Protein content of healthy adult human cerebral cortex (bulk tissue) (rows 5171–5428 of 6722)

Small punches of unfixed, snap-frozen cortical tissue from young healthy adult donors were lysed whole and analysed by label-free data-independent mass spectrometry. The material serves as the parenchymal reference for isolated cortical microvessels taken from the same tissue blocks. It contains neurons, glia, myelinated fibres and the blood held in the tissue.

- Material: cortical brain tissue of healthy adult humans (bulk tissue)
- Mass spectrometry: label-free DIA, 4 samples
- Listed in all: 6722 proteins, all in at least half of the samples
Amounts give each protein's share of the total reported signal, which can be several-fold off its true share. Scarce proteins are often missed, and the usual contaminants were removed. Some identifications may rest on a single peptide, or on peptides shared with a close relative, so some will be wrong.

rank	symbol	protein name	amount (ppm)	found in
5171	APC	Adenomatous polyposis coli protein	3	4/4
5172	PDE4B	3',5'-cyclic-AMP phosphodiesterase 4B	3	4/4
5173	UPF3B	Regulator of nonsense transcripts 3B	3	4/4
5174	DAGLA	Diacylglycerol lipase-alpha	3	4/4
5175	AGO4	Protein argonaute-4	3	4/4
5176	SERAC1	Protein SERAC1	3	3/4
5177	TIAM1	Rho guanine nucleotide exchange factor TIAM1	3	3/4
5178	CNNM1	Metal transporter CNNM1	3	3/4
5179	PNPLA7	Patatin-like phospholipase domain-containing protein 7	3	4/4
5180	MRC2	C-type mannose receptor 2	3	4/4
5181	NFYB	Nuclear transcription factor Y subunit beta	3	4/4
5182	WIPF1	WAS/WASL-interacting protein family member 1	3	3/4
5183	SRPK1	SRSF protein kinase 1	3	4/4
5184	TATDN3	Deoxyribonuclease TATDN3	3	4/4
5185	CTSF	Cathepsin F	3	4/4
5186	DDX27	Probable ATP-dependent RNA helicase DDX27	3	3/4
5187	ZC3H18	Zinc finger CCCH domain-containing protein 18	3	4/4
5188	MYBBP1A	Myb-binding protein 1A	3	3/4
5189	MAN2A1	Alpha-mannosidase 2	3	4/4
5190	FRY	Protein furry homolog	3	4/4
5191	SUMO3	Small ubiquitin-related modifier 3	3	4/4
5192	GUSB	Beta-glucuronidase	3	4/4
5193	DIPK1A	Divergent protein kinase domain 1A	3	4/4
5194	CACNA1C	Voltage-dependent L-type calcium channel subunit alpha-1C	3	3/4
5195	ROMO1	Reactive oxygen species modulator 1	3	4/4
5196	SLC11A2	Natural resistance-associated macrophage protein 2	3	4/4
5197	ALDH3B1	Aldehyde dehydrogenase family 3 member B1	3	4/4
5198	DNAJC16	DnaJ homolog subfamily C member 16	3	3/4
5199	CUSTOS	Protein CUSTOS	3	3/4
5200	ST8SIA3	Alpha-N-acetylneuraminate alpha-2,8-sialyltransferase ST8SIA3	3	4/4
5201	OLFML3	Olfactomedin-like protein 3	3	3/4
5202	MB21D2	Nucleotidyltransferase MB21D2	3	3/4
5203	TTC39C	Tetratricopeptide repeat protein 39C	3	3/4
5204	SYAP1	Synapse-associated protein 1	3	4/4
5205	EIF1AD	Probable RNA-binding protein EIF1AD	3	4/4
5206	DEPDC5	GATOR1 complex protein DEPDC5	3	3/4
5207	SGK3	Serine/threonine-protein kinase Sgk3	3	4/4
5208	BMI1	Polycomb complex protein BMI-1	3	3/4
5209	PPT2	Lysosomal thioesterase PPT2	3	4/4
5210	NUDT18	8-oxo-dGDP phosphatase NUDT18	3	4/4
5211	SYNM	Synemin	3	3/4
5212	STIM2	Stromal interaction molecule 2	3	3/4
5213	PARG	Poly(ADP-ribose) glycohydrolase	3	4/4
5214	NUDT6	Nucleoside diphosphate-linked moiety X motif 6	2.9	3/4
5215	TINAGL1	Tubulointerstitial nephritis antigen-like	2.9	4/4
5216	MSH2	DNA mismatch repair protein Msh2	2.9	4/4
5217	SLC6A15	Sodium-dependent neutral amino acid transporter B(0)AT2	2.9	3/4
5218	RPIA	Ribose-5-phosphate isomerase	2.9	4/4
5219	NIBAN1	Protein Niban 1	2.9	4/4
5220	RGMB	Repulsive guidance molecule B	2.9	4/4
5221	NAA20	N-alpha-acetyltransferase 20	2.9	3/4
5222	ELP6	Elongator complex protein 6	2.9	4/4
5223	DENND10	DENN domain-containing protein 10	2.9	4/4
5224	MRPL41	Large ribosomal subunit protein mL41	2.9	4/4
5225	ENO3	Beta-enolase	2.9	3/4
5226	MRPL27	Large ribosomal subunit protein bL27m	2.9	4/4
5227	RPL38	Large ribosomal subunit protein eL38	2.9	4/4
5228	DHRS13	Dehydrogenase/reductase SDR family member 13	2.9	3/4
5229	ECE1	Endothelin-converting enzyme 1	2.9	4/4
5230	CD5L	CD5 antigen-like	2.9	4/4
5231	QSOX1	Sulfhydryl oxidase 1	2.9	4/4
5232	PAOX	Peroxisomal N(1)-acetyl-spermine/spermidine oxidase	2.9	3/4
5233	ARMC10	Armadillo repeat-containing protein 10	2.9	2/4
5234	SLC17A5	Sialin	2.9	4/4
5235	CDK16	Cyclin-dependent kinase 16	2.9	3/4
5236	IFIT3	Interferon-induced protein with tetratricopeptide repeats 3	2.9	4/4
5237	THEM6	Protein THEM6	2.9	4/4
5238	TRAPPC2L	Trafficking protein particle complex subunit 2-like protein	2.9	4/4
5239	NDUFAB1	Acyl carrier protein, mitochondrial	2.9	2/4
5240	PLPPR1	Phospholipid phosphatase-related protein type 1	2.9	4/4
5241	CD320	CD320 antigen	2.9	3/4
5242	EVI5L	EVI5-like protein	2.9	3/4
5243	PGBD5	PiggyBac transposable element-derived protein 5	2.9	3/4
5244	SMNDC1	Survival of motor neuron-related-splicing factor 30	2.9	4/4
5245	NUDT15	Nucleotide triphosphate diphosphatase NUDT15	2.9	4/4
5246	ARHGAP25	Rho GTPase-activating protein 25	2.9	4/4
5247	ULK3	Serine/threonine-protein kinase ULK3	2.9	4/4
5248	PPFIA4	Liprin-alpha-4	2.9	4/4
5249	ZW10	Centromere/kinetochore protein zw10 homolog	2.9	4/4
5250	CLEC16A	Protein CLEC16A	2.9	4/4
5251	KCTD2	BTB/POZ domain-containing protein KCTD2	2.9	4/4
5252	NDFIP2	NEDD4 family-interacting protein 2	2.9	4/4
5253	EFNA3	Ephrin-A3	2.9	4/4
5254	ELP5	Elongator complex protein 5	2.9	4/4
5255	NCKAP1L	Nck-associated protein 1-like	2.9	3/4
5256	ADH1B	All-trans-retinol dehydrogenase [NAD(+)] ADH1B	2.9	4/4
5257	FCGR3A	Low affinity immunoglobulin gamma Fc region receptor III-A	2.9	4/4
5258	DGAT1	Diacylglycerol O-acyltransferase 1	2.9	3/4
5259	PTK7	Inactive tyrosine-protein kinase 7	2.9	4/4
5260	RRP9	U3 small nucleolar RNA-interacting protein 2	2.9	3/4
5261	KCNJ11	ATP-sensitive inward rectifier potassium channel 11	2.9	3/4
5262	SLC5A6	Sodium-dependent multivitamin transporter	2.9	4/4
5263	GOLGB1	Golgin subfamily B member 1	2.9	4/4
5264	DIABLO	Diablo IAP-binding mitochondrial protein	2.9	2/4
5265	CPSF3	Cleavage and polyadenylation specificity factor subunit 3	2.8	4/4
5266	MAN1A2	Mannosyl-oligosaccharide 1,2-alpha-mannosidase IB	2.8	4/4
5267	LYAR	Cell growth-regulating nucleolar protein	2.8	4/4
5268	SNUPN	Snurportin-1	2.8	4/4
5269	RNF114	E3 ubiquitin-protein ligase RNF114	2.8	4/4
5270	ARHGAP10	Rho GTPase-activating protein 10	2.8	3/4
5271	NHP2	H/ACA ribonucleoprotein complex subunit 2	2.8	4/4
5272	LRFN1	Leucine-rich repeat and fibronectin type III domain-containing protein 1	2.8	3/4
5273	CABLES1	CDK5 and ABL1 enzyme substrate 1	2.8	3/4
5274	GRK3	G protein-coupled receptor kinase 3	2.8	3/4
5275	COL4A2	Collagen alpha-2(IV) chain	2.8	3/4
5276	TMEM70	Transmembrane protein 70, mitochondrial	2.8	3/4
5277	GAS6	Growth arrest-specific protein 6	2.8	3/4
5278	KCNMB4	Calcium-activated potassium channel subunit beta-4	2.8	4/4
5279	MYORG	Myogenesis-regulating glycosidase	2.8	4/4
5280	PIGR	Polymeric immunoglobulin receptor	2.8	2/4
5281	EFL1	Elongation factor-like GTPase 1	2.8	4/4
5282	DNMT1	DNA (cytosine-5)-methyltransferase 1	2.8	4/4
5283	KIAA1143	Uncharacterized protein KIAA1143	2.8	3/4
5284	ANO3	Anoctamin-3	2.8	3/4
5285	MANBA	Beta-mannosidase	2.8	4/4
5286	XRCC4	DNA repair protein XRCC4	2.8	4/4
5287	CDC23	Cell division cycle protein 23 homolog	2.8	2/4
5288	MRPS26	Small ribosomal subunit protein mS26	2.8	3/4
5289	PRP4K	Serine/threonine-protein kinase PRP4 homolog	2.8	3/4
5290	COX7A1	Cytochrome c oxidase subunit 7A1, mitochondrial	2.8	4/4
5291	GAR1	H/ACA ribonucleoprotein complex subunit 1	2.8	4/4
5292	ELP4	Elongator complex protein 4	2.8	4/4
5293	SLC8A3	Sodium/calcium exchanger 3	2.8	3/4
5294	PSME2	Proteasome activator complex subunit 2	2.8	2/4
5295	MRPL12	Large ribosomal subunit protein bL12m	2.8	3/4
5296	DIAPH2	Protein diaphanous homolog 2	2.8	4/4
5297	MYOF	Myoferlin	2.8	4/4
5298	SPPL2B	Signal peptide peptidase-like 2B	2.8	4/4
5299	SERPINB5	Serpin B5	2.8	3/4
5300	BTBD9	BTB/POZ domain-containing protein 9	2.8	4/4
5301	C1orf43	Protein C1orf43	2.8	3/4
5302	HMGCLL1	3-hydroxy-3-methylglutaryl-CoA lyase, cytoplasmic	2.8	3/4
5303	STAU2	Double-stranded RNA-binding protein Staufen homolog 2	2.8	4/4
5304	RBBP6	E3 ubiquitin-protein ligase RBBP6	2.8	2/4
5305	MCF2L	Guanine nucleotide exchange factor DBS	2.8	3/4
5306	SNX32	Sorting nexin-32	2.8	3/4
5307	PITPNM3	Membrane-associated phosphatidylinositol transfer protein 3	2.8	3/4
5308	CDK14	Cyclin-dependent kinase 14	2.8	3/4
5309	LIAS	Lipoyl synthase, mitochondrial	2.8	4/4
5310	AMACR	Alpha-methylacyl-CoA racemase	2.8	3/4
5311	PDPN	Podoplanin	2.8	3/4
5312	PRKCI	Protein kinase C iota type	2.8	4/4
5313	EPHA7	Ephrin type-A receptor 7	2.7	4/4
5314	PALS1	Protein PALS1	2.7	4/4
5315	MORC2	ATPase MORC2	2.7	3/4
5316	ATPAF2	ATP synthase mitochondrial F1 complex assembly factor 2	2.7	4/4
5317	ERBIN	Erbin	2.7	3/4
5318	NAGLU	Alpha-N-acetylglucosaminidase	2.7	4/4
5319	DPF2	Zinc finger protein ubi-d4	2.7	4/4
5320	SLCO1A2	Solute carrier organic anion transporter family member 1A2	2.7	4/4
5321	MIB1	E3 ubiquitin-protein ligase MIB1	2.7	3/4
5322	CFI	Complement factor I	2.7	4/4
5323	TBP	TATA-box-binding protein	2.7	3/4
5324	PSMB10	Proteasome subunit beta type-10	2.7	4/4
5325	SEC16A	Protein transport protein Sec16A	2.7	4/4
5326	BNIP3	BCL2/adenovirus E1B 19 kDa protein-interacting protein 3	2.7	4/4
5327	POLR3F	DNA-directed RNA polymerase III subunit RPC6	2.7	4/4
5328	C3orf33	Protein C3orf33	2.7	3/4
5329	CD40	Tumor necrosis factor receptor superfamily member 5	2.7	4/4
5330	KIDINS220	Kinase D-interacting substrate of 220 kDa	2.7	3/4
5331	RBM22	Pre-mRNA-splicing factor RBM22	2.7	3/4
5332	SPEN	Msx2-interacting protein	2.7	4/4
5333	FBN1	Fibrillin-1	2.7	2/4
5334	TSPAN13	Tetraspanin-13	2.7	4/4
5335	FEZ1	Fasciculation and elongation protein zeta-1	2.7	4/4
5336	TRIP10	Cdc42-interacting protein 4	2.7	3/4
5337	TMEFF2	Tomoregulin-2	2.7	4/4
5338	RNF146	E3 ubiquitin-protein ligase RNF146	2.7	4/4
5339	BIN2	Bridging integrator 2	2.7	4/4
5340	CBLN2	Cerebellin-2	2.7	4/4
5341	SMG5	Nonsense-mediated mRNA decay factor SMG5	2.7	2/4
5342	MMP24OS	Protein MMP24OS	2.7	4/4
5343	FASTKD2	FAST kinase domain-containing protein 2, mitochondrial	2.7	3/4
5344	PPWD1	Peptidylprolyl isomerase domain and WD repeat-containing protein 1	2.7	3/4
5345	JMJD6	Bifunctional arginine demethylase and lysyl-hydroxylase JMJD6	2.7	2/4
5346	GLCCI1	Glucocorticoid-induced transcript 1 protein	2.7	4/4
5347	ARMCX1	Armadillo repeat-containing X-linked protein 1	2.7	3/4
5348	PEX16	Peroxisomal membrane protein PEX16	2.7	3/4
5349	RAB40C	Ras-related protein Rab-40C	2.7	4/4
5350	CDK11B	Cyclin-dependent kinase 11B	2.7	4/4
5351	SAMD14	Sterile alpha motif domain-containing protein 14	2.7	4/4
5352	SFT2D2	Vesicle transport protein SFT2B	2.7	3/4
5353	HS2ST1	Heparan sulfate 2-O-sulfotransferase 1	2.7	4/4
5354	NINJ2	Ninjurin-2	2.7	3/4
5355	CNTN6	Contactin-6	2.7	4/4
5356	HERC2	E3 ubiquitin-protein ligase HERC2	2.7	4/4
5357	CHADL	Chondroadherin-like protein	2.7	4/4
5358	SPPL2A	Signal peptide peptidase-like 2A	2.7	4/4
5359	CD163	Scavenger receptor cysteine-rich type 1 protein M130	2.7	4/4
5360	RCAN2	Calcipressin-2	2.7	4/4
5361	SMPD4	Sphingomyelin phosphodiesterase 4	2.6	3/4
5362	HSF1	Heat shock factor protein 1	2.6	4/4
5363	TP53RK	EKC/KEOPS complex subunit TP53RK	2.6	4/4
5364	SMG9	Nonsense-mediated mRNA decay factor SMG9	2.6	3/4
5365	TGFB1I1	Transforming growth factor beta-1-induced transcript 1 protein	2.6	4/4
5366	SAP30L	Histone deacetylase complex subunit SAP30L	2.6	4/4
5367	N4BP1	NEDD4-binding protein 1	2.6	4/4
5368	FMOD	Fibromodulin	2.6	3/4
5369	C1orf52	UPF0690 protein C1orf52	2.6	4/4
5370	POGZ	Pogo transposable element with ZNF domain	2.6	4/4
5371	GRAMD1B	Protein Aster-B	2.6	4/4
5372	USHBP1	Harmonin-binding protein USHBP1	2.6	2/4
5373	ACOT11	Acyl-coenzyme A thioesterase 11	2.6	3/4
5374	GYPC	Glycophorin-C	2.6	3/4
5375	ALG12	Dol-P-Man:Man(7)GlcNAc(2)-PP-Dol alpha-1,6-mannosyltransferase	2.6	3/4
5376	YTHDC1	YTH domain-containing protein 1	2.6	4/4
5377	MED16	Mediator of RNA polymerase II transcription subunit 16	2.6	3/4
5378	IGKV2D-24/IGKV2-24	Probable non-functional immunoglobulin kappa variable 2D-24	2.6	4/4
5379	MED4	Mediator of RNA polymerase II transcription subunit 4	2.6	4/4
5380	IMPA2	Inositol monophosphatase 2	2.6	3/4
5381	VCPIP1	Deubiquitinating protein VCPIP1	2.6	4/4
5382	RER1	Protein RER1	2.6	3/4
5383	CDC40	Pre-mRNA-processing factor 17	2.6	3/4
5384	RPAP1	RNA polymerase II-associated protein 1	2.6	4/4
5385	VAMP4	Vesicle-associated membrane protein 4	2.6	3/4
5386	PRKAG1	5'-AMP-activated protein kinase subunit gamma-1	2.6	4/4
5387	PPP1R12C	Protein phosphatase 1 regulatory subunit 12C	2.6	4/4
5388	ELMOD2	ELMO domain-containing protein 2	2.6	2/4
5389	TNS2	Tensin-2	2.6	4/4
5390	EPHB1	Ephrin type-B receptor 1	2.6	4/4
5391	KLHL3	Kelch-like protein 3	2.6	4/4
5392	ZMAT2	Zinc finger matrin-type protein 2	2.6	3/4
5393	TSPYL4	Testis-specific Y-encoded-like protein 4	2.6	4/4
5394	NECTIN3	Nectin-3	2.6	4/4
5395	TENM4	Teneurin-4	2.6	4/4
5396	GRK6	G protein-coupled receptor kinase 6	2.6	4/4
5397	RGS10	Regulator of G-protein signaling 10	2.6	4/4
5398	C5orf22	UPF0489 protein C5orf22	2.6	4/4
5399	PPP1R13B	Apoptosis-stimulating of p53 protein 1	2.6	3/4
5400	HS6ST3	Heparan-sulfate 6-O-sulfotransferase 3	2.6	4/4
5401	ARL6IP1	ADP-ribosylation factor-like protein 6-interacting protein 1	2.6	4/4
5402	MINPP1	Multiple inositol polyphosphate phosphatase 1	2.6	4/4
5403	DOCK7	Dedicator of cytokinesis protein 7	2.6	4/4
5404	CSMD2	CUB and sushi domain-containing protein 2	2.6	3/4
5405	BLTP1	Bridge-like lipid transfer protein family member 1	2.6	4/4
5406	YRDC	Threonylcarbamoyl-AMP synthase	2.6	4/4
5407	JAKMIP1	Janus kinase and microtubule-interacting protein 1	2.6	3/4
5408	HDDC2	5'-deoxynucleotidase HDDC2	2.6	3/4
5409	TCEAL1	Transcription elongation factor A protein-like 1	2.6	4/4
5410	PHC2	Polyhomeotic-like protein 2	2.6	3/4
5411	ALOXE3	Hydroperoxide isomerase ALOXE3	2.6	3/4
5412	TRRAP	Transformation/transcription domain-associated protein	2.6	3/4
5413	RBM15	RNA-binding protein 15	2.6	4/4
5414	SLC7A6	Y+L amino acid transporter 2	2.5	3/4
5415	BACC1	BPTF-associated chromatin complex component 1	2.5	4/4
5416	EIF4EBP2	Eukaryotic translation initiation factor 4E-binding protein 2	2.5	3/4
5417	GATAD2B	Transcriptional repressor p66-beta	2.5	4/4
5418	PPFIBP2	Liprin-beta-2	2.5	4/4
5419	CTNNBL1	Beta-catenin-like protein 1	2.5	4/4
5420	NRP1	Neuropilin-1	2.5	4/4
5421	FAM91A1	Protein FAM91A1	2.5	3/4
5422	TPCN1	Two pore channel protein 1	2.5	3/4
5423	NOS3	Nitric oxide synthase 3	2.5	3/4
5424	AJM1	Apical junction component 1 homolog	2.5	3/4
5425	FGD4	FYVE, RhoGEF and PH domain-containing protein 4	2.5	4/4
5426	CSTF2T	Cleavage stimulation factor subunit 2 tau variant	2.5	4/4
5427	STAT6	Signal transducer and activator of transcription 6	2.5	3/4
5428	STK25	Serine/threonine-protein kinase 25	2.5	2/4